Title: Glutamine synthetase (APZ42_018780) in Daphnia magna

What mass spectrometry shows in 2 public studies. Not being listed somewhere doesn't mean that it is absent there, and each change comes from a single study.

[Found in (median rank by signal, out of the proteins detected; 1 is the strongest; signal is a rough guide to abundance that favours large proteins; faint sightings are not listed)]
  gut; #540 of 5000 (1 study)
  whole body; #910 of 4400 (1 study)
  whole organism; #1000 of 2300 (1 study)